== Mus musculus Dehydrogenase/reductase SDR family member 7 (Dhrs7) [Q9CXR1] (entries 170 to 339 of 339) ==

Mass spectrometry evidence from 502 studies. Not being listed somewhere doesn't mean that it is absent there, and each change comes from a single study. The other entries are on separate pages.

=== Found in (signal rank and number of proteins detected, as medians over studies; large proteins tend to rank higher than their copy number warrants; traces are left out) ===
sperm  #2200 of 4200 (3 studies, 1600 to 2600)
dentate gyrus  #2300 of 4700 (1 study)
blood basophils  #2100 of 3700 (1 study)
AML cells  #2600 of 5600 (1 study)
brain  #2700 of 6000 (26 studies, middle half 2400 to 3400)
BV-2 cells  #2900 of 7100 (2 studies, 2300 to 3500)
embryonic fibroblasts  #2800 of 6600 (16 studies, middle half 2600 to 3500)
B16-F10 cells  #3000 of 7400 (1 study)
hippocampus  #2700 of 5800 (17 studies, middle half 2300 to 3100)
nucleus accumbens  #2600 of 5400 (1 study)
Pfa1 cells  #2300 of 4100 (1 study)
cecum  #2400 of 4200 (1 study)
KP-1 cells  #2200 of 3600 (1 study)
spleen B cells  #2800 of 5900 (2 studies, 2700 to 2900)
calvarial osteoblasts  #2600 of 4800 (1 study)
cytotoxic T cells  #3000 of 6600 (5 studies, 2800 to 4000)
glomerulus  #2700 of 5100 (4 studies, 1400 to 4100)
hepatoma cells  #3400 of 8600 (1 study)
back skin  #2200 of 3600 (1 study)
cerebral cortex  #3100 of 6700 (8 studies, middle half 2500 to 4000)
primary hepatocytes  #2600 of 4900 (2 studies, 2400 to 2800)
CD4+ T cells  #3200 of 7100 (7 studies, 2300 to 4000)
striatum  #2800 of 5400 (6 studies, 2200 to 3300)
spinal cord  #2800 of 5300 (2 studies, 2200 to 3400)
gastrocnemius muscle  #2600 of 4700 (2 studies, 2300 to 3000)
E0771 cells  #3000 of 6000 (1 study)
osteoclasts  #2300 of 3500 (1 study)
kidney  #3200 of 6600 (11 studies, middle half 2700 to 3500)
naive CD4+ T cells  #2400 of 3800 (1 study)
immortalized bone marrow-derived macrophages  #2300 of 3500 (3 studies, 1800 to 2500)
NIH-3T3 cells  #2600 of 4400 (2 studies)
muscle  #2300 of 3500 (1 study)
hypothalamus  #3200 of 6700 (4 studies, 3100 to 3500)
lymph node T cells  #3300 of 7000 (1 study)
T cells  #3300 of 6800 (2 studies, 2900 to 3700)
γδT17 cells  #3100 of 6100 (1 study)
Th17 cells  #3100 of 6000 (1 study)
prefrontal cortex  #3000 of 5600 (4 studies, 2000 to 3400)
T-cell blasts  #2600 of 4100 (1 study)
Th2 cells  #3500 of 7200 (1 study)
BMA3.1A7 cells  #3000 of 5500 (1 study)
activated B cells  #3600 of 7800 (2 studies, 3500 to 3700)
cortico-hippocampal neurons  #2600 of 4000 (1 study)
KPK cells  #2500 of 3700 (1 study)
inhibitory forebrain neurons  #2500 of 3800 (1 study)
blood progenitor cells  #3900 of 8300 (1 study)
mIMCD-3 cells  #3000 of 4700 (1 study)
MEF cells  #3100 of 5100 (1 study)
pancreatic epithelial cells  #3300 of 5400 (1 study)
spinal cord neural stem cells  #3300 of 5400 (1 study)
Ba/F3 cells  #3400 of 5300 (2 studies, 3100 to 3600)
spinal cord stem cell cultures  #3400 of 4900 (1 study)
bEnd.3 cells  #3700 of 5600 (1 study)
cortical neurons  #4500 of 7700 (2 studies, 4200 to 4700)
mast cells  #4500 of 6600 (1 study)
primary neurons  #5800 of 9200 (1 study)
Hepa 1-6 cells  #5400 of 7800 (1 study)

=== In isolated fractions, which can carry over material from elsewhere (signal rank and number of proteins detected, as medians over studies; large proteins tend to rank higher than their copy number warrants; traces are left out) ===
adipocytes, extracellular vesicles  #200 of 1800 (1 study)
mesothelial cells, cytosol  #290 of 2600 (1 study)
brain microvessels, microvascular fragments  #580 of 9100 (1 study)
bone marrow, membranes  #670 of 8500 (1 study)
mesothelial cells, membranes  #690 of 6000 (1 study)
lung, integral membranes  #420 of 2200 (1 study)
brown adipose tissue, mitochondria  #610 of 2700 (2 studies, 280 to 940)
intestine, integral membranes  #540 of 1900 (1 study)
heart left ventricle, soluble fraction  #760 of 3800 (1 study)
GT1-7 cells, light organelle pellet  #810 of 3500 (1 study)
liver, cytoplasm  #1200 of 6600 (1 study)
liver, mitochondria  #760 of 2700 (1 study)
gonadal white adipocytes, culture medium  #1200 of 6900 (1 study)
brown adipocytes, mitochondria  #910 of 3200 (1 study)
hippocampus, synaptic membranes  #870 of 2900 (1 study)
GT1-7 cells, mitochondria  #950 of 3400 (1 study)
lung, extracellular vesicles  #1000 of 3600 (1 study)
small intestinal epithelial cells, membranes  #1600 of 6400 (1 study)
C2C12 cells, cytoplasm  #1700 of 6900 (1 study)
liver, nuclear extract  #1800 of 6500 (1 study)
lung, nuclear extract  #2000 of 7400 (1 study)

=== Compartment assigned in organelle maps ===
endoplasmic reticulum and golgi apparatus  E14TG2a cells

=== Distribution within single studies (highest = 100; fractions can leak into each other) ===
right atrium 100, left atrium 94, right ventricle 50, left ventricle 42
liver 100, brain 58, kidney 26
lung 100, spleen 47
tendon 100, muscle-tendon junction 35, skeletal muscle 29
cultured microglia 100, microglia 64, BV-2 cells 28
liver 100, brain 58, kidney 51
gonadal adipose tissue 100, subcutaneous white adipose tissue 74, lung 61, small intestine 28, down to kidney 11
fractions of 4T1 cells: motile vesicles 100, 2800 g pellet 95, large extracellular vesicles 56, blebbisomes 38, down to small extracellular vesicles 8

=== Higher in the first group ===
4 weeks vs 1 week of age — brain of C57BL/6J mice — 2.2x (n=9)
cold (6 °C) for 7 days vs thermoneutrality (30 °C) — crude mitochondrial fraction from brown adipose tissue of adult mice — 6.9x (n=3)
ZNG1 mutant vs wild type, both with Beng50 — cultured mouse cells with mutant ZNG1 vs cultured mouse cells with wild-type ZNG1 — 1.6x (n=4)
CYLD-deficient vs wild-type, day 4 of reprogramming — mouse embryonic fibroblasts and early iPSC colonies during reprogramming with Yamanaka factors — 1.6x (n=3)
Lsd1 knockout vs wild type — mouse CCE embryonic stem cells — 1.5x (n=4)
Elp3 knockout vs control, both DMSO — mouse EPP2 pancreatic cancer cells with doxycycline-induced Cas9 — 2.1x (n=5)
Ctu1 knockout vs control, both with 50 nM rapamycin — mouse EPP2 pancreatic cancer cells with doxycycline-induced Cas9 — 3.6x (n=5)
Elp3 knockout vs control, both with 50 nM rapamycin — mouse EPP2 pancreatic cancer cells with doxycycline-induced Cas9 — 3.6x (n=5)
50 nM rapamycin (40 h) vs DMSO in Ctu1 knockout cells — mouse EPP2 pancreatic cancer cells with doxycycline-induced Cas9 — 1.8x (n=5)
Rbm20-R636Q homozygous (DCM) vs wild type, both given PBS — hearts of mice — 1.6x (n=4)
Rbm20 P635L knock-in vs wild type — NP-40 soluble fraction of left ventricles of 14-17 week old mice — 1.5x (n=6)
Rbm20 R636Q knock-in vs wild type — NP-40 soluble fraction of left ventricles of 14-17 week old mice — 2x (n=6)
day 4 neutrophils vs day 0 progenitors, control cells — neutrophils differentiated from mouse Hoxb8 cells for 4 days vs mouse Hoxb8 cell-derived progenitors, before differentiation — 13x (n=3)
Foxn1 overexpression vs GFP control, both in hypoxia — cultured mouse keratinocytes co-cultured with dermal fibroblasts — 1.5x
young plasma sEV injection vs PBS injection — kidney of 21-month-old male C57BL/6J mice — 1.5x (n=4)
30% caloric restriction vs ad libitum feeding, both with vehicle — kidney of adult male C57Bl6 mice — quantified only in restriction + vehicle (n=5)
4 weeks vs 1 week of age — kidney of C57BL/6J mice — 1.9x (n=10)
Slc33a1 knockout with empty vector vs Slc33a1 cDNA add-back — Slc33a1 knockout KPK mouse lung cancer cells — 2.3x (n=3)
DEN-induced tumor vs nontumor tissue of DEN-treated mice — mitochondria isolated from liver of adult C3H/HeJ mice — 2.3x (n=9)
CDAHFD vs regular chow — liver of mice — 1.5x (n=6)
NPLC0393 vs no NPLC0393, both with CCl4 — liver of male C57BL/6 mice — 1.3x (n=3)
high-fat diet vs regular chow diet, 6 months — liver of Ldlr-deficient mice — 2.1x (n=6)
hepatocyte-specific Atg7 knockout vs control — cytoplasmic fraction of livers from 3-month-old C57BL/6 mice — 2.7x
hepatocyte Atg7 knockout with p62 S351A vs control — cytoplasmic fraction of livers from 3-month-old C57BL/6 mice — 2.3x
beta-cell Atg7 knockout vs littermate control — islets of Langerhans from young adult mice — 1.7x (n=3)
ERK inhibitor (24 h) vs DMSO — primary myoblasts isolated from mouse gastrocnemius muscle and expanded in culture — 4x (n=3)
zygotene vs leptotene spermatocytes — sorted male germ cells from mouse testis — quantified only in Zygotene (n=3)
4 weeks vs 1 week of age — spleen of C57BL/6J mice — 1.5x (n=10)
fluvastatin pre-treatment vs none, both LPS + IL-4 in normal medium — splenic B cells from adult C57BL/6J mice — 1.5x (n=4)
fluvastatin pre-treatment vs none, both LPS + IL-4 in cholesterol-free medium — splenic B cells from adult C57BL/6J mice — 1.5x (n=4)
cold (5 °C) vs thermoneutral (30 °C), 3 weeks — subcutaneous white adipose tissue of male C57BL/6J mice — 3.3x (n=5)
Mov10l1 conditional knockout vs littermate control — testes of adult mice — 1.7x (n=5)

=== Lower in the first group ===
LPS + IL-4 stimulation vs naive — primary B cells from mouse lymph nodes, activated in culture — 4x (n=3)
anti-IgM + IL-4 (40 h) vs naive — B cells purified from lymph nodes of adult C57BL/6 mice — 1.7x (n=3)
high-fat diet vs normal chow diet — interscapular brown adipose tissue of mice — 2.2x (n=4)
FOXK1 overexpression vs empty vector, both activated with CD3/CD28 for 24 h — primary CD4+ T cells from mice transduced with a Foxk1 vector vs primary CD4+ T cells from mice transduced with an empty vector — 1.6x (n=4)
FOXK1 overexpression vs empty vector, both activated with CD3/CD28 for 48 h — primary CD4+ T cells from mice transduced with a Foxk1 vector vs primary CD4+ T cells from mice transduced with an empty vector — 1.5x (n=4)
CD3/CD28 stimulation for 48 h vs not stimulated, Foxk1 knockout — CD8+ T cells from wild-type mice — 2.5x (n=4)
day 3 vs day 0 of reprogramming, CYLD-deficient — mouse embryonic fibroblasts and early iPSC colonies during reprogramming with Yamanaka factors — 2x (n=3)
NOD vs B6 strain background — mouse embryonic stem cell lines cultured in 2i medium without feeders — 1.5x (n=9)
wild-type LSD1 rescue vs Lsd1 knockout — mouse CCE embryonic stem cells — 1.5x (n=4)
8 weeks high-fat diet vs 8 weeks regular chow — epididymal visceral white adipose tissue of mice — 4.2x (n=5)
4 weeks high-fat diet then 4 weeks chow vs 8 weeks regular chow — epididymal visceral white adipose tissue of mice — 3.4x (n=5)
48 h vs 0 h — mouse embryonic stem cell-derived gastruloids — quantified only in 0 h (n=3)
LPS (24 h) vs untreated, in MARCKS knockout cells — immortalized mouse macrophages with CRISPR MARCKS knockout — 1.7x (n=3)
hepatocyte Tsc1 knockout with RagA GTP vs wild type — livers of adult female mice after 24 h fasting — 1.4x (n=4)
liver-specific Lonp1 knockout vs wild type — liver of mice — 1.9x (n=3)
p62 T352A knock-in vs p62 wild type, both with hepatocyte Atg7 knockout — cytoplasmic fraction of livers from 3-month-old C57BL/6 mice — 2.3x
450 mOsm/l medium vs 350 mOsm/l control, both at 37 °C — quiescent primary lung fibroblasts from mice, grown to confluence in culture — 1.4x (n=2)
IL-4 vs untreated — cultured primary mouse mast cells — 1.5x (n=4)
GCN2iB vs DMSO, in low arginine medium — mouse MBEC4 brain microvascular endothelial cells — 1.8x (n=3)
imiquimod with vehicle gel vs vehicle gel only — back skin of adult mice — 1.7x (n=6)
smooth muscle-specific LRP1 knockout vs wild type — superior mesenteric artery of 14-week-old mice — 2.1x (n=4)

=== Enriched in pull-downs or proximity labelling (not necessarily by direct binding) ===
RACK2 pull-down vs beads without RACK2 — pull-downs with avidin beads from mouse liver lysate — 20x (n=2)
SSBP1 antibody vs PABPC1 antibody — antibody-guided proximity-labeling pull-downs from mouse RAW264.7 macrophage cells — 2.7x (n=3)
B2 SINE 5' fragment RNA pull-down vs biotin-only pull-down — sciatic nerve axoplasm of mice, pulled down with biotinylated RNA — 3x (n=3)
B2 SINE 3' fragment RNA pull-down vs biotin-only pull-down — sciatic nerve axoplasm of mice, pulled down with biotinylated RNA — 2.7x (n=3)

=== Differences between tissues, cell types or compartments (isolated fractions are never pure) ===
MoVes vs small EVs — extracellular vesicles from mouse 4T1 breast cancer cells — 7.7x higher (n=3)
brain capillary fraction vs whole brain lysate — Mus musculus — 4.6x higher (n=4)
isolated brain endothelial cells vs full brain tissue — Mus musculus — 4.4x higher (n=4)
cerebellum vs hippocampus, males — Mus musculus synaptic membranes — 2x lower (n=4)
GFP-positive interneurons vs GFP-negative cells, both from sham mice — Mus musculus — 2.3x lower (n=6)
GFP-positive interneurons vs GFP-negative cells, both sham — Mus musculus — 2.3x lower (n=6)
crypt region (Paneth cell-enriched) vs villi — laser-capture microdissected regions of mouse small intestine — 2.2x higher (n=3)
kidney vs brain — Mus musculus — 2.3x lower (n=2)
kidney vs liver, ZT4 — Mus musculus nuclear extract — 8.1x lower (n=3)
kidney vs liver, ZT7 — Mus musculus nuclear extract — 5.1x lower (n=3)
abscess vs cortex, 4 days post infection — Mus musculus — quantified only in Abscess 4 dpi (n=3)
left atrium vs left ventricle — heart tissue of mice — 2.2x higher (n=3)
liver vs brain — Mus musculus — 1.7x higher (n=2)
lung vs kidney — Mus musculus — quantified only in lung (n=3)
lung vs liver — Mus musculus membranes — 1.8x higher (n=3)
lung vs liver, ZT7 — Mus musculus nuclear extract — 1.8x higher (n=3)
mesangial cells vs endothelial cells — Mus musculus — 1.9x lower (n=5)
sorted mast cells vs total peritoneal exudate cells — Mus musculus — 2.1x higher (n=6)
outer nuclear layer vs photoreceptor segments, in control mice — Mus musculus — 2.2x higher (n=6)
right atrium vs right ventricle — heart tissue of mice — 2x higher (n=3)
TIS vs parental cell lysate — Mus musculus T-cell blasts — 7.1x lower (n=3)
tendon vs central muscle — soleus muscle of mice, dissected into parts — 3.5x higher (n=4)
tendon vs muscle-tendon junction — soleus muscle of mice, dissected into parts — 2.7x higher (n=4)
thymus vs spleen — Mus musculus — quantified only in spleen (n=3)

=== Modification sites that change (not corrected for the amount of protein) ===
S145 phosphorylation (Q9CXR1): 450 mOsm/l medium vs 350 mOsm/l control, both at 37 °C — quiescent primary lung fibroblasts from mice, grown to confluence in culture — 1.8x higher (n=2)